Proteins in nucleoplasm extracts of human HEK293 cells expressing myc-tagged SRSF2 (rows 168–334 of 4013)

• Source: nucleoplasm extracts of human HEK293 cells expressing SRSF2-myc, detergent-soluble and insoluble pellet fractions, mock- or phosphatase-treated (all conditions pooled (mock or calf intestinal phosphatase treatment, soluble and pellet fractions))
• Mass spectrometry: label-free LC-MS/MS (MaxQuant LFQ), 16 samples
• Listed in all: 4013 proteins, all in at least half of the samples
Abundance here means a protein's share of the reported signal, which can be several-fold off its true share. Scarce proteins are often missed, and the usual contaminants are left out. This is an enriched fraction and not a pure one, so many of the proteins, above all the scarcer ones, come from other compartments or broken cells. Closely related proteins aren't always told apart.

| gene | accession | protein | amount (ppm) | detected in | usual location |
| --- | --- | --- | --- | --- | --- |
| RPL27 | P61353 | Large ribosomal subunit protein eL27 | 1100 | 16/16 | cytoplasm and cytosol |
| FAM98B | Q52LJ0 | Protein FAM98B | 1100 | 16/16 | nucleus and cytoplasm |
| PRDX2 | P32119 | Peroxiredoxin-2 | 1000 | 16/16 | cytoplasm |
| NIPSNAP1 | Q9BPW8 | Protein NipSnap homolog 1 | 1000 | 16/16 | mitochondrion |
| P4HB | P07237 | Protein disulfide-isomerase | 1000 | 16/16 | endoplasmic reticulum and melanosome |
| SNRPF | P62306 | Small nuclear ribonucleoprotein F | 1000 | 16/16 | cytoplasm and cytosol |
| PDIA4 | P13667 | Protein disulfide-isomerase A4 | 1000 | 16/16 | endoplasmic reticulum and melanosome |
| RBBP7 | Q16576 | Histone-binding protein RBBP7 | 1000 | 16/16 | nucleus |
| SUB1 | P53999 | Activated RNA polymerase II transcriptional coactivator p15 | 1000 | 16/16 | nucleus |
| HADHA | P40939 | Trifunctional enzyme subunit alpha, mitochondrial | 1000 | 16/16 | mitochondrion |
| NPM3 | O75607 | Nucleoplasmin-3 | 1000 | 16/16 | nucleus and nucleolus |
| PDIA6 | Q15084 | Protein disulfide-isomerase A6 | 1000 | 16/16 | endoplasmic reticulum and cell membrane |
| YBX1 | P67809 | Y-box-binding protein 1 | 1000 | 16/16 | cytoplasm and nucleus |
| PSPC1 | Q8WXF1 | Paraspeckle component 1 | 990 | 16/16 | nucleus and nucleolus |
| PRKCSH | P14314 | Glucosidase 2 subunit beta | 980 | 16/16 | endoplasmic reticulum |
| SUMO1 | P63165 | Small ubiquitin-related modifier 1 | 980 | 16/16 | nucleus and cytoplasm |
| RAB1B | Q9H0U4 | Ras-related protein Rab-1B | 980 | 16/16 | cytoplasm and membrane |
| NAP1L1 | P55209 | Nucleosome assembly protein 1-like 1 | 970 | 16/16 | nucleus and melanosome |
| RPS16 | P62249 | Small ribosomal subunit protein uS9 | 970 | 16/16 | cytoplasm and nucleus |
| MAGOH | P61326 | Protein mago nashi homolog | 970 | 16/16 | nucleus and cytoplasm |
| MRPL12 | P52815 | Large ribosomal subunit protein bL12m | 960 | 16/16 | mitochondrion |
| DDX39A | O00148 | ATP-dependent RNA helicase DDX39A | 960 | 16/16 | nucleus and cytoplasm |
| DAZAP1 | Q96EP5 | DAZ-associated protein 1 | 950 | 16/16 | cytoplasm and nucleus |
| PCBP1 | Q15365 | Poly(rC)-binding protein 1 | 950 | 16/16 | nucleus and cytoplasm |
| TOP1 | P11387 | DNA topoisomerase 1 | 950 | 16/16 | nucleus and nucleolus |
| PRPF8 | Q6P2Q9 | Pre-mRNA-processing-splicing factor 8 | 950 | 16/16 | nucleus |
| RPN1 | P04843 | Dolichyl-diphosphooligosaccharide--protein glycosyltransferase subunit 1 | 940 | 16/16 | endoplasmic reticulum and melanosome |
| RPL23A | P62750 | Large ribosomal subunit protein uL23 | 940 | 16/16 | cytoplasm and nucleus |
| ALDH18A1 | P54886 | Delta-1-pyrroline-5-carboxylate synthase | 930 | 16/16 | mitochondrion |
| ATP5F1D | P30049 | ATP synthase F(1) complex subunit delta, mitochondrial | 930 | 16/16 | mitochondrion |
| RPS18 | P62269 | Small ribosomal subunit protein uS13 | 930 | 15/16 | cytoplasm |
| RPS8 | P62241 | Small ribosomal subunit protein eS8 | 930 | 14/16 | cytoplasm and membrane |
| PGK1 | P00558 | Phosphoglycerate kinase 1 | 920 | 16/16 | cytoplasm and cytosol |
| TXNDC5 | Q8NBS9 | Thioredoxin domain-containing protein 5 | 920 | 16/16 | endoplasmic reticulum |
| SF1 | Q15637 | Splicing factor 1 | 920 | 16/16 | nucleus |
| DDX5 | P17844 | Probable ATP-dependent RNA helicase DDX5 | 910 | 16/16 | nucleus and nucleolus |
| RPL7A | P62424 | Large ribosomal subunit protein eL8 | 910 | 16/16 | cytoplasm |
| RPL4 | P36578 | Large ribosomal subunit protein uL4 | 910 | 16/16 | cytoplasm |
| ILF3 | Q12906 | Interleukin enhancer-binding factor 3 | 900 | 16/16 | nucleus and nucleolus |
| U2AF2 | P26368 | Splicing factor U2AF 65 kDa subunit | 900 | 16/16 | nucleus |
| GRPEL1 | Q9HAV7 | GrpE protein homolog 1, mitochondrial | 900 | 16/16 | mitochondrion |
| SF3A3 | Q12874 | Splicing factor 3A subunit 3 | 900 | 16/16 | nucleus |
| RCC2 | Q9P258 | Protein RCC2 | 900 | 16/16 | nucleus and nucleolus |
| PPIB | P23284 | Peptidyl-prolyl cis-trans isomerase B | 890 | 16/16 | virion and endoplasmic reticulum |
| SRRT | Q9BXP5 | Serrate RNA effector molecule homolog | 890 | 16/16 | nucleus and nucleoplasm |
| CORO1C | Q9ULV4 | Coronin-1C | 880 | 16/16 | cell membrane and cell projection |
| CLTC | Q00610 | Clathrin heavy chain 1 | 880 | 16/16 | cytoplasmic vesicle membrane and membrane |
| RPS13 | P62277 | Small ribosomal subunit protein uS15 | 880 | 16/16 | cytoplasm and nucleus |
| RPL3 | P39023 | Large ribosomal subunit protein uL3 | 870 | 16/16 | nucleus and nucleolus |
| NACA | E9PAV3 | Nascent polypeptide-associated complex subunit alpha, muscle-specific form | 860 | 16/16 | cytoplasm and nucleus |
| PTGES3 | Q15185 | Prostaglandin E synthase 3 | 860 | 14/16 | cytoplasm |
| PGAM1 | P18669 | Phosphoglycerate mutase 1 | 860 | 16/16 |  |
| RPL38 | P63173 | Large ribosomal subunit protein eL38 | 860 | 16/16 | cytoplasm |
| GLUD1/GLUD2 | P00367 | Glutamate dehydrogenase 1, mitochondrial | 860 | 16/16 | mitochondrion and endoplasmic reticulum |
| TCERG1 | O14776 | Transcription elongation regulator 1 | 860 | 16/16 | nucleus |
| EIF1AX/EIF1AY | P47813 | Eukaryotic translation initiation factor 1A, X-chromosomal | 850 | 16/16 | cytoplasm |
| SRSF6 | Q13247 | Serine/arginine-rich splicing factor 6 | 850 | 16/16 | nucleus |
| SETD1A | O15047 | Histone-lysine N-methyltransferase SETD1A | 850 | 16/16 | nucleus and chromosome |
| EIF4H | Q15056 | Eukaryotic translation initiation factor 4H | 850 | 16/16 | cytoplasm and perinuclear region |
| RPS3A | P61247 | Small ribosomal subunit protein eS1 | 850 | 16/16 | cytoplasm and nucleus |
| RPL8 | P62917 | Large ribosomal subunit protein uL2 | 850 | 16/16 | cytoplasm |
| HADHB | P55084 | Trifunctional enzyme subunit beta, mitochondrial | 840 | 16/16 | mitochondrion and endoplasmic reticulum |
| ERP29 | P30040 | Endoplasmic reticulum resident protein 29 | 840 | 16/16 | endoplasmic reticulum and melanosome |
| RPS2 | P15880 | Small ribosomal subunit protein uS5 | 840 | 16/16 | cytoplasm and nucleus |
| RPL27A | P46776 | Large ribosomal subunit protein uL15 | 840 | 16/16 | cytoplasm |
| RPLP0/RPLP0P6 | P05388 | Large ribosomal subunit protein uL10 | 840 | 16/16 | nucleus and cytoplasm |
| EIF2S1 | P05198 | Eukaryotic translation initiation factor 2 subunit 1 | 830 | 16/16 | cytoplasm and stress granule |
| BCAP31 | P51572 | B-cell receptor-associated protein 31 | 830 | 16/16 | endoplasmic reticulum |
| H4C1 | P62805 | Histone H4 | 830 | 16/16 | nucleus and chromosome |
| SF3B1 | O75533 | Splicing factor 3B subunit 1 | 830 | 16/16 | nucleus |
| RPL13 | P26373 | Large ribosomal subunit protein eL13 | 820 | 16/16 | cytoplasm |
| SNRNP70 | P08621 | U1 small nuclear ribonucleoprotein 70 kDa | 820 | 16/16 | nucleus and nucleoplasm |
| WDR5 | P61964 | WD repeat-containing protein 5 | 810 | 16/16 | nucleus |
| RPS6 | P62753 | Small ribosomal subunit protein eS6 | 810 | 16/16 | cytoplasm and nucleus |
| HADH | Q16836 | Hydroxyacyl-coenzyme A dehydrogenase, mitochondrial | 810 | 16/16 | mitochondrion |
| MSN | P26038 | Moesin | 810 | 16/16 | cell membrane and cytoplasm |
| SYNCRIP | O60506 | Heterogeneous nuclear ribonucleoprotein Q | 800 | 16/16 | cytoplasm and microsome |
| RPS9 | P46781 | Small ribosomal subunit protein uS4 | 800 | 16/16 | cytoplasm and nucleus |
| RPL35 | P42766 | Large ribosomal subunit protein uL29 | 800 | 16/16 | cytoplasm |
| THOC5 | Q13769 | THO complex subunit 5 | 790 | 16/16 | nucleus and cytoplasm |
| RAB11B | Q15907 | Ras-related protein Rab-11B | 790 | 16/16 | recycling endosome membrane and cytoplasmic vesicle |
| MCM6 | Q14566 | DNA replication licensing factor MCM6 | 790 | 16/16 | nucleus and chromosome |
| PPP2R1A | P30153 | Serine/threonine-protein phosphatase 2A 65 kDa regulatory subunit A alpha isoform | 780 | 16/16 | cytoplasm and nucleus |
| COA6 | Q5JTJ3 | Cytochrome c oxidase assembly factor 6 homolog | 780 | 15/16 | mitochondrion |
| OAT | P04181 | Ornithine aminotransferase, mitochondrial | 780 | 16/16 | mitochondrion |
| RPS27 | P42677 | Small ribosomal subunit protein eS27 | 770 | 13/16 | cytoplasm and nucleus |
| SF3B2 | Q13435 | Splicing factor 3B subunit 2 | 770 | 16/16 | nucleus |
| H2AZ2/H2AZ1 | Q71UI9 | Histone H2A.V | 770 | 16/16 | nucleus and chromosome |
| GANAB | Q14697 | Neutral alpha-glucosidase AB | 760 | 16/16 | endoplasmic reticulum and Golgi |
| HACD3 | Q9P035 | Very-long-chain (3R)-3-hydroxyacyl-CoA dehydratase 3 | 760 | 16/16 | endoplasmic reticulum |
| PRPF40A | O75400 | Pre-mRNA-processing factor 40 homolog A | 760 | 16/16 | nucleus |
| THOC6 | Q86W42 | THO complex subunit 6 | 760 | 16/16 | nucleus |
| PABPN1/BCL2L2 | Q86U42 | Polyadenylate-binding protein 2 | 760 | 16/16 | nucleus and cytoplasm |
| MKI67 | P46013 | Proliferation marker protein Ki-67 | 750 | 16/16 | chromosome and nucleus |
| DDX21 | Q9NR30 | Nucleolar RNA helicase 2 | 750 | 16/16 | nucleus and nucleolus |
| EEF1D | P29692 | Elongation factor 1-delta | 750 | 16/16 | nucleus |
| HMGN1 | P05114 | Non-histone chromosomal protein HMG-14 | 750 | 16/16 | nucleus and cytoplasm |
| RPL26/RPL26L1 | P61254 | Large ribosomal subunit protein uL24 | 740 | 15/16 | cytoplasm |
| RPL24 | P83731 | Large ribosomal subunit protein eL24 | 740 | 16/16 | cytoplasm |
| XPO1 | O14980 | Exportin-1 | 740 | 16/16 | cytoplasm and nucleus |
| API5 | Q9BZZ5 | Apoptosis inhibitor 5 | 730 | 16/16 | nucleus and cytoplasm |
| DHX9 | Q08211 | ATP-dependent RNA helicase A | 730 | 16/16 | nucleus and nucleoplasm |
| NUCKS1 | Q9H1E3 | Nuclear ubiquitous casein and cyclin-dependent kinase substrate 1 | 730 | 16/16 | nucleus and chromosome |
| RPL23 | P62829 | Large ribosomal subunit protein uL14 | 730 | 16/16 | cytoplasm |
| HMGA1 | P17096 | High mobility group protein HMG-I/HMG-Y | 730 | 16/16 | nucleus and chromosome |
| RPL28 | P46779 | Large ribosomal subunit protein eL28 | 730 | 14/16 | cytoplasm |
| RBM25 | P49756 | RNA-binding protein 25 | 730 | 16/16 | nucleus and cytoplasm |
| HSD17B4 | P51659 | Peroxisomal multifunctional enzyme type 2 | 720 | 16/16 | peroxisome |
| SPTAN1 | Q13813 | Spectrin alpha chain, non-erythrocytic 1 | 710 | 16/16 | cytoplasm and cytoskeleton |
| CCT2 | P78371 | T-complex protein 1 subunit beta | 710 | 16/16 | cytoplasm |
| PNN | Q9H307 | Pinin | 710 | 16/16 | nucleus and cell junction |
| ST13 | P50502 | Hsc70-interacting protein | 700 | 16/16 | cytoplasm |
| RUVBL2 | Q9Y230 | RuvB-like 2 | 700 | 16/16 | nucleus and nucleoplasm |
| EIF3M | Q7L2H7 | Eukaryotic translation initiation factor 3 subunit M | 700 | 16/16 | cytoplasm |
| PARK7 | Q99497 | Parkinson disease protein 7 | 700 | 16/16 | cell membrane and cytoplasm |
| LSM8 | O95777 | U6 snRNA-associated Sm-like protein LSm8 | 700 | 16/16 | nucleus |
| EIF3F | O00303 | Eukaryotic translation initiation factor 3 subunit F | 700 | 16/16 | cytoplasm |
| SNRNP40 | Q96DI7 | U5 small nuclear ribonucleoprotein 40 kDa protein | 700 | 16/16 | nucleus |
| MCM2 | P49736 | DNA replication licensing factor MCM2 | 690 | 16/16 | nucleus and chromosome |
| EIF3C/EIF3CL | Q99613 | Eukaryotic translation initiation factor 3 subunit C | 690 | 16/16 | cytoplasm |
| HSP90AB2P | Q58FF8 | Putative heat shock protein HSP 90-beta 2 | 690 | 16/16 | cytoplasm |
| UCHL1 | P09936 | Ubiquitin carboxyl-terminal hydrolase isozyme L1 | 690 | 16/16 | cytoplasm and endoplasmic reticulum |
| MTHFD2 | P13995 | Bifunctional methylenetetrahydrofolate dehydrogenase/cyclohydrolase, mitochondrial | 690 | 16/16 | mitochondrion |
| ANXA2/ANXA2P2 | P07355 | Annexin A2 | 690 | 16/16 | secreted and extracellular space |
| HNRNPA0 | Q13151 | Heterogeneous nuclear ribonucleoprotein A0 | 690 | 16/16 | nucleus |
| SRSF9 | Q13242 | Serine/arginine-rich splicing factor 9 | 690 | 16/16 | nucleus |
| NFS1 | Q9Y697 | Cysteine desulfurase | 680 | 16/16 | mitochondrion and cytoplasm |
| CCT8 | P50990 | T-complex protein 1 subunit theta | 680 | 16/16 | cytoplasm and cytoskeleton |
| EFTUD2 | Q15029 | 116 kDa U5 small nuclear ribonucleoprotein component | 680 | 16/16 | nucleus |
| EIF3J | O75822 | Eukaryotic translation initiation factor 3 subunit J | 680 | 16/16 | cytoplasm |
| TMPO | P42166 | Lamina-associated polypeptide 2, isoform alpha | 680 | 16/16 | nucleus and chromosome |
| EIF3B | P55884 | Eukaryotic translation initiation factor 3 subunit B | 680 | 16/16 | cytoplasm and stress granule |
| THOC3 | Q96J01 | THO complex subunit 3 | 680 | 16/16 | nucleus |
| RPS11 | P62280 | Small ribosomal subunit protein uS17 | 670 | 15/16 | cytoplasm and nucleus |
| RBM39 | Q14498 | RNA-binding protein 39 | 670 | 16/16 | nucleus |
| SAFB | Q15424 | Scaffold attachment factor B1 | 670 | 16/16 | nucleus |
| SLC25A6 | P12236 | ADP/ATP translocase 3 | 670 | 16/16 | mitochondrion and membrane |
| FH | P07954 | Fumarate hydratase, mitochondrial | 660 | 16/16 | mitochondrion and cytoplasm |
| RPL15 | P61313 | Large ribosomal subunit protein eL15 | 660 | 16/16 | cytoplasm |
| HMGN5 | P82970 | High mobility group nucleosome-binding domain-containing protein 5 | 660 | 16/16 | nucleus |
| RPS15 | P62841 | Small ribosomal subunit protein uS19 | 650 | 16/16 | cytoplasm |
| HMGB2 | P26583 | High mobility group protein B2 | 650 | 16/16 | nucleus and chromosome |
| ILF2 | Q12905 | Interleukin enhancer-binding factor 2 | 650 | 16/16 | nucleus and nucleolus |
| MATR3 | P43243 | Matrin-3 | 650 | 16/16 | nucleus |
| STRAP | Q9Y3F4 | Serine-threonine kinase receptor-associated protein | 650 | 16/16 | cytoplasm and nucleus |
| SNRNP200 | O75643 | U5 small nuclear ribonucleoprotein 200 kDa helicase | 650 | 16/16 | nucleus |
| MCM3 | P25205 | DNA replication licensing factor MCM3 | 650 | 16/16 | nucleus and chromosome |
| RPL10 | P27635 | Large ribosomal subunit protein uL16 | 640 | 16/16 | cytoplasm |
| SSB | P05455 | Lupus La protein | 640 | 16/16 | nucleus |
| TRIM28 | Q13263 | Transcription intermediary factor 1-beta | 640 | 16/16 | nucleus |
| RPL5 | P46777 | Large ribosomal subunit protein uL18 | 640 | 16/16 | cytoplasm and nucleus |
| NUDT21 | O43809 | Cleavage and polyadenylation specificity factor subunit 5 | 640 | 16/16 | nucleus and cytoplasm |
| EIF3L | Q9Y262 | Eukaryotic translation initiation factor 3 subunit L | 640 | 16/16 | cytoplasm |
| SNRPA1 | P09661 | U2 small nuclear ribonucleoprotein A' | 640 | 16/16 | nucleus |
| RPL19 | P84098 | Large ribosomal subunit protein eL19 | 640 | 16/16 | cytoplasm |
| LSM2 | Q9Y333 | U6 snRNA-associated Sm-like protein LSm2 | 630 | 16/16 | nucleus |
| KPNB1 | Q14974 | Importin subunit beta-1 | 630 | 16/16 | cytoplasm and nucleus |
| RAB7A | P51149 | Ras-related protein Rab-7a | 630 | 16/16 | cytoplasmic vesicle and phagosome membrane |
| LSM3 | P62310 | U6 snRNA-associated Sm-like protein LSm3 | 620 | 16/16 | nucleus |
| SMARCC1 | Q92922 | SWI/SNF complex subunit SMARCC1 | 620 | 16/16 | nucleus and cytoplasm |
| RPL14 | P50914 | Large ribosomal subunit protein eL14 | 620 | 16/16 | cytoplasm |
| PTMA | P06454 | Prothymosin alpha | 620 | 16/16 | nucleus |
| RPL36 | Q9Y3U8 | Large ribosomal subunit protein eL36 | 620 | 16/16 | cytoplasm and cytosol |
| HSPA4 | P34932 | Heat shock 70 kDa protein 4 | 620 | 16/16 | cytoplasm |
| SF3B6 | Q9Y3B4 | Splicing factor 3B subunit 6 | 620 | 16/16 | nucleus |
| GTF2I | P78347 | General transcription factor II-I | 620 | 16/16 | cytoplasm and nucleus |
| PCNA | P12004 | Proliferating cell nuclear antigen | 610 | 16/16 | nucleus |